## Proteome of African green monkey Vero E6 cells infected with SARS-CoV-2 (1 to 220 of 4407)

Vero E6 is a kidney epithelial cell line from the African green monkey, widely used to grow SARS-CoV-2 because it supports strong viral replication and cannot make type I interferons. The cells were infected at a multiplicity of 0.3 for 24 hours, then scraped and lysed whole before digestion and fractionation of the peptides. The coronavirus nucleocapsid protein packages the viral RNA genome and is made from a highly abundant subgenomic mRNA.

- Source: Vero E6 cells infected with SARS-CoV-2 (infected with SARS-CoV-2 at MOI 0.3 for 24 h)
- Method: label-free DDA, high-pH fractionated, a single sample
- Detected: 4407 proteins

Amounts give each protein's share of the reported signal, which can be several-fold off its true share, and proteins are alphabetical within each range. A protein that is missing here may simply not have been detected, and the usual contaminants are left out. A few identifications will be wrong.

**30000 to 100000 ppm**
Id,Description,Matched species
A0A0D9SD09,Histone H4,Chlorocebus sabaeus
ACTB,"Actin, cytoplasmic 1",Chlorocebus sabaeus
HIST1H2BM,Histone H2B,Chlorocebus sabaeus
N,Nucleoprotein,Severe acute respiratory syndrome coronavirus 2

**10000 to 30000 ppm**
Id,Protein name
A0A0D9RDR4,Glyceraldehyde-3-phosphate dehydrogenase
A0A0D9SBD1,Pyruvate kinase
EEF1A1,Elongation factor 1-alpha
ENO1,Enolase 1
HIST1H3A,Histone H3
HIST2H2AC,Histone H2A
PLEC,Plectin
TUBA1B,Tubulin alpha chain
TUBB,Tubulin beta chain
VIM,Vimentin

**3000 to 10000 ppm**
Gene or accession,Name
A0A0D9QY94,L-lactate dehydrogenase
A0A0D9QZV2,IF rod domain-containing protein
A0A0D9RI07,Annexin
A0A0D9RMR7,Pyruvate kinase
ALDOA,Fructose-bisphosphate aldolase
ANXA4,Annexin
ANXA5,Annexin
ASNS,Asparagine synthetase [glutamine-hydrolyzing]
ATP5F1A,ATP synthase subunit alpha
ATP5F1B,ATP synthase subunit beta
CSE1L,Chromosome segregation 1 like
EEF2,Eukaryotic translation elongation factor 2
FLNA,Filamin A
GPI,Glucose-6-phosphate isomerase
HIST1H1E,Histone H1e
HNRNPA2B1,Heterogeneous nuclear ribonucleoprotein A2/B1
HNRNPU,Heterogeneous nuclear ribonucleoprotein U
HSP90AB1,Heat shock protein 90 alpha family class B member 1
HSP90B1,Heat shock protein 90 beta family member 1
HSPA5,Heat shock protein family A (Hsp70) member 5
HSPA8,Heat shock protein family A (Hsp70) member 8
HSPD1,Heat shock protein family D (Hsp60) member 1
LMNA,Lamin A/C
MDH2,Malate dehydrogenase 2
MYH9,Myosin heavy chain 9
NCL,Nucleolin
NPM1,Nucleophosmin 1
P4HB,Protein disulfide-isomerase
PDIA3,Protein disulfide-isomerase A3
PDIA4,Protein disulfide-isomerase A4
PDIA6,Protein disulfide isomerase family A member 6
PGK1,Phosphoglycerate kinase
PPIA,Peptidyl-prolyl cis-trans isomerase A
PRDX1,Peroxiredoxin 1
TKT,Transketolase
TPI1,Triosephosphate isomerase
YWHAZ,14_3_3 domain-containing protein

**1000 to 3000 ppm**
Id,Name,Organism
A0A0D9RG87,"10 kDa heat shock protein, mitochondrial",Chlorocebus sabaeus
A0A0D9RKP7,PPR_long domain-containing protein,Chlorocebus sabaeus
A0A0D9RMB4,Large ribosomal subunit protein uL30,Chlorocebus sabaeus
A0A0D9RNT7,Ubiquitin-like domain-containing protein,Chlorocebus sabaeus
A0A0D9S405,Prohibitin,Chlorocebus sabaeus
A0A0D9S6R4,Ribosomal_L18_c domain-containing protein,Chlorocebus sabaeus
A0A0D9S9I8,60S ribosomal protein L13,Chlorocebus sabaeus
A0A0D9S9U1,Ribosomal_L7Ae domain-containing protein,Chlorocebus sabaeus
A0A0D9SA58,Phosphoglycerate mutase,Chlorocebus sabaeus
A0A0D9SA62,Peptidyl-prolyl cis-trans isomerase,Chlorocebus sabaeus
A0A0D9SAF6,ADF-H domain-containing protein,Chlorocebus sabaeus
A0A0D9SB94,High mobility group protein B1,Chlorocebus sabaeus
A0A0D9SBN8,S4 RNA-binding domain-containing protein,Chlorocebus sabaeus
ACO2,"Aconitate hydratase, mitochondrial",Chlorocebus sabaeus
ACTN4,Actinin alpha 4,Chlorocebus sabaeus
AHNAK,AHNAK nucleoprotein,Chlorocebus sabaeus
AKR1B1,Aldo-keto reductase family 1 member B,Chlorocebus sabaeus
ALDH1A1,Aldehyde dehydrogenase 1 family member A1,Chlorocebus sabaeus
ANXA1,Annexin,Chlorocebus sabaeus
CALM1,Calmodulin 1,Chlorocebus sabaeus
CALR,Calreticulin,Chlorocebus sabaeus
CANX,Calnexin,Chlorocebus sabaeus
CCT2,Chaperonin containing TCP1 subunit 2,Chlorocebus sabaeus
CLTC,Clathrin heavy chain,Chlorocebus sabaeus
CS,Citrate synthase,Chlorocebus sabaeus
DHX9,DExH-box helicase 9,Chlorocebus sabaeus
DYNC1H1,Dynein cytoplasmic 1 heavy chain 1,Chlorocebus sabaeus
EEF1G,Eukaryotic translation elongation factor 1 gamma,Chlorocebus sabaeus
EIF4A1,Eukaryotic translation initiation factor 4A1,Chlorocebus sabaeus
ENO3,Enolase 3,Chlorocebus sabaeus
EZR,Ezrin,Chlorocebus sabaeus
FASN,Fatty acid synthase,Chlorocebus sabaeus
FLNB,Filamin B,Chlorocebus sabaeus
FLNC,Filamin C,Chlorocebus sabaeus
GANAB,Glucosidase II alpha subunit,Chlorocebus sabaeus
GSTP1,Glutathione S-transferase pi 1,Chlorocebus sabaeus
HADHA,Hydroxyacyl-CoA dehydrogenase trifunctional multienzyme complex subunit alpha,Chlorocebus sabaeus
HIST1H2AC,Histone H2A,Chlorocebus sabaeus
HIST1H2BJ,Histone H2B,Chlorocebus sabaeus
HNRNPA1,Heterogeneous nuclear ribonucleoprotein A1,Chlorocebus sabaeus
HNRNPC,Heterogeneous nuclear ribonucleoprotein C (C1/C2),Chlorocebus sabaeus
HNRNPH1,Heterogeneous nuclear ribonucleoprotein H1,Chlorocebus sabaeus
HNRNPK,Heterogeneous nuclear ribonucleoprotein K,Chlorocebus sabaeus
HNRNPL,Heterogeneous nuclear ribonucleoprotein L,Chlorocebus sabaeus
HNRNPM,Heterogeneous nuclear ribonucleoprotein M,Chlorocebus sabaeus
HSPA1,Heat shock 70 kDa protein 1,Chlorocebus sabaeus
HSPA9,Heat shock protein family A (Hsp70) member 9,Chlorocebus sabaeus
IMMT,MICOS complex subunit MIC60,Chlorocebus sabaeus
IQGAP1,IQ motif containing GTPase activating protein 1,Chlorocebus sabaeus
LDHB,L-lactate dehydrogenase,Chlorocebus sabaeus
M,Membrane protein,Severe acute respiratory syndrome coronavirus 2
MAP4,Microtubule-associated protein,Chlorocebus sabaeus
MDH1,Malate dehydrogenase,Chlorocebus sabaeus
ME2,Malic enzyme,Chlorocebus sabaeus
NME2,Nucleoside diphosphate kinase,Chlorocebus sabaeus
NPEPPS,Aminopeptidase,Chlorocebus sabaeus
PCBP1,Poly(rC) binding protein 1,Chlorocebus sabaeus
PDZK1,PDZ domain containing 1,Chlorocebus sabaeus
PFN1,Profilin,Chlorocebus sabaeus
PHB2,Prohibitin,Chlorocebus sabaeus
PRKDC,"Protein kinase, DNA-activated, catalytic subunit",Chlorocebus sabaeus
PTBP1,Polypyrimidine tract binding protein 1,Chlorocebus sabaeus
RPS3,Ribosomal protein S3,Chlorocebus sabaeus
RPS3A,40S ribosomal protein S3a,Chlorocebus sabaeus
RPS4X,Small ribosomal subunit protein eS4,Chlorocebus sabaeus
RPSA,Small ribosomal subunit protein uS2,Chlorocebus sabaeus
S,Spike glycoprotein,Severe acute respiratory syndrome coronavirus 2
SERPINH1,Serpin family H member 1,Chlorocebus sabaeus
SFPQ,Splicing factor proline and glutamine rich,Chlorocebus sabaeus
SLC25A5,Solute carrier family 25 member 5,Chlorocebus sabaeus
SND1,Staphylococcal nuclease domain-containing protein,Chlorocebus sabaeus
SPTAN1,"Spectrin alpha, non-erythrocytic 1",Chlorocebus sabaeus
SPTBN1,Spectrin beta chain,Chlorocebus sabaeus
STAT1,Signal transducer and activator of transcription,Chlorocebus sabaeus
TALDO1,Transaldolase,Chlorocebus sabaeus
TLN1,Talin 1,Chlorocebus sabaeus
TPM3,Tropomyosin 3,Chlorocebus sabaeus
TUBB4B,Tubulin beta chain,Chlorocebus sabaeus
TUFM,Elongation factor Tu,Chlorocebus sabaeus
UGDH,UDP-glucose 6-dehydrogenase,Chlorocebus sabaeus
VCP,Valosin containing protein,Chlorocebus sabaeus
XRCC5,X-ray repair cross-complementing protein 5,Chlorocebus sabaeus
XRCC6,X-ray repair cross complementing 6,Chlorocebus sabaeus
YWHAE,Tyrosine 3-monooxygenase/tryptophan 5-monooxygenase activation protein epsilon,Chlorocebus sabaeus
YWHAG,Tyrosine 3-monooxygenase/tryptophan 5-monooxygenase activation protein gamma,Chlorocebus sabaeus

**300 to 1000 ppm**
Gene or accession,Protein name,Organism
A0A0D9RFM7,S5 DRBM domain-containing protein,Chlorocebus sabaeus
A0A0D9RL86,60S ribosomal protein L4,Chlorocebus sabaeus
A0A0D9RN36,60S ribosomal protein L29,Chlorocebus sabaeus
A0A0D9SBL0,60S ribosomal protein L6,Chlorocebus sabaeus
A0A0D9SBL4,S10_plectin domain-containing protein,Chlorocebus sabaeus
A0A0D9SC15,Thioredoxin,Chlorocebus sabaeus
A0A0D9SDL6,Small ribosomal subunit protein eS17,Chlorocebus sabaeus
A0A0D9SDP0,EF-hand domain-containing protein,Chlorocebus sabaeus
A0A0D9SE18,Large ribosomal subunit protein uL3,Chlorocebus sabaeus
A0A0D9SEF0,Ribosomal_L18e/L15P domain-containing protein,Chlorocebus sabaeus
ACAA2,Acetyl-CoA acyltransferase 2,Chlorocebus sabaeus
ACLY,ATP citrate lyase,Chlorocebus sabaeus
AHCY,Adenosylhomocysteinase,Chlorocebus sabaeus
AIFM1,Apoptosis inducing factor mitochondria associated 1,Chlorocebus sabaeus
AK2,"Adenylate kinase 2, mitochondrial",Chlorocebus sabaeus
AKR1A1,Aldo-keto reductase family 1 member A1,Chlorocebus sabaeus
ALDH2,Aldedh domain-containing protein,Chlorocebus sabaeus
ANXA6,Annexin,Chlorocebus sabaeus
ATP1A1,Sodium/potassium-transporting ATPase subunit alpha,Chlorocebus sabaeus
CA2,Carbonic anhydrase 2,Chlorocebus sabaeus
CAP1,Adenylyl cyclase-associated protein,Chlorocebus sabaeus
CCT3,T-complex protein 1 subunit gamma,Chlorocebus sabaeus
CCT5,Chaperonin containing TCP1 subunit 5,Chlorocebus sabaeus
CCT8,Chaperonin containing TCP1 subunit 8,Chlorocebus sabaeus
CKAP4,Cytoskeleton associated protein 4,Chlorocebus sabaeus
CLIC1,Chloride intracellular channel protein,Chlorocebus sabaeus
CRIP2,Cysteine rich protein 2,Chlorocebus sabaeus
CYB5R3,NADH-cytochrome b5 reductase,Chlorocebus sabaeus
DDX17,DEAD-box helicase 17,Chlorocebus sabaeus
DDX39B,DExD-box helicase 39B,Chlorocebus sabaeus
DDX5,DEAD-box helicase 5,Chlorocebus sabaeus
DECR1,"2,4-dienoyl-CoA reductase 1",Chlorocebus sabaeus
EEF1D,Elongation factor 1-delta,Chlorocebus sabaeus
EIF3A,Eukaryotic translation initiation factor 3 subunit A,Chlorocebus sabaeus
EPRS,Glutamyl-prolyl-tRNA synthetase,Chlorocebus sabaeus
G6PD,Glucose-6-phosphate 1-dehydrogenase,Chlorocebus sabaeus
GDI2,Rab GDP dissociation inhibitor,Chlorocebus sabaeus
GLUD1,Glutamate dehydrogenase,Chlorocebus sabaeus
GOT2,Aspartate aminotransferase,Chlorocebus sabaeus
H2AFV,Histone H2A,Chlorocebus sabaeus
H2AFY,Core histone macro-H2A,Chlorocebus sabaeus
HADH,Hydroxyacyl-CoA dehydrogenase,Chlorocebus sabaeus
HADHB,Hydroxyacyl-CoA dehydrogenase trifunctional multienzyme complex subunit beta,Chlorocebus sabaeus
HDLBP,High density lipoprotein binding protein,Chlorocebus sabaeus
HKDC1,Hexokinase domain containing 1,Chlorocebus sabaeus
HSP90AA1,HATPase_c domain-containing protein,Chlorocebus sabaeus
ILF3,Interleukin enhancer binding factor 3,Chlorocebus sabaeus
KHSRP,KH-type splicing regulatory protein,Chlorocebus sabaeus
KPNB1,Karyopherin subunit beta 1,Chlorocebus sabaeus
LASP1,LIM and SH3 protein 1,Chlorocebus sabaeus
LGALS3,Galectin,Chlorocebus sabaeus
LMNB1,Lamin B1,Chlorocebus sabaeus
LMNB2,Lamin B2,Chlorocebus sabaeus
LONP1,"Lon protease homolog, mitochondrial",Chlorocebus sabaeus
MATR3,Matrin-3,Chlorocebus sabaeus
MSN,Moesin,Chlorocebus sabaeus
MTHFD1,"Methylenetetrahydrofolate dehydrogenase, cyclohydrolase and formyltetrahydrofolate synthetase 1",Chlorocebus sabaeus
MYH10,Myosin heavy chain 10,Chlorocebus sabaeus
NONO,NOPS domain-containing protein,Chlorocebus sabaeus
PABPC1,Polyadenylate-binding protein,Chlorocebus sabaeus
PRDX5,"Peroxiredoxin-5, mitochondrial",Chlorocebus sabaeus
PRDX6,Peroxiredoxin 6,Chlorocebus sabaeus
RACK1,Receptor for activated C kinase 1,Chlorocebus sabaeus
rep,Replicase polyprotein 1ab,Severe acute respiratory syndrome coronavirus 2
RNF213,Ring finger protein 213,Chlorocebus sabaeus
RPL10A,Ribosomal protein,Chlorocebus sabaeus
RPL15,Ribosomal protein L15,Chlorocebus sabaeus
RPL8,Ribosomal protein L8,Chlorocebus sabaeus
RPN1,Dolichyl-diphosphooligosaccharide--protein glycosyltransferase subunit 1,Chlorocebus sabaeus
RPS13,Ribosomal protein S13,Chlorocebus sabaeus
RPS16,Ribosomal protein S16,Chlorocebus sabaeus
RPS19,Ribosomal protein S19,Chlorocebus sabaeus
RPS7,40S ribosomal protein S7,Chlorocebus sabaeus
RPS8,40S ribosomal protein S8,Chlorocebus sabaeus
SERBP1,SERPINE1 mRNA binding protein 1,Chlorocebus sabaeus
SLC25A3,Solute carrier family 25 member 3,Chlorocebus sabaeus
SYNCRIP,Synaptotagmin binding cytoplasmic RNA interacting protein,Chlorocebus sabaeus
SYNE2,Spectrin repeat containing nuclear envelope protein 2,Chlorocebus sabaeus
TRIM28,Tripartite motif containing 28,Chlorocebus sabaeus
TUBB6,Tubulin beta chain,Chlorocebus sabaeus
UBA1,Ubiquitin like modifier activating enzyme 1,Chlorocebus sabaeus
UQCRC2,Ubiquinol-cytochrome c reductase core protein 2,Chlorocebus sabaeus
VAT1,Vesicle amine transport 1,Chlorocebus sabaeus
WDR1,WD repeat domain 1,Chlorocebus sabaeus

The viral nucleocapsid protein ranks second, among the most abundant host proteins: cytoplasmic actin, core histones, tubulins, vimentin and glycolytic enzymes such as enolase, GAPDH and pyruvate kinase. ER chaperones and protein disulfide isomerases (HSPA5, HSP90B1, P4HB, PDIA3, PDIA4, PDIA6) are also prominent.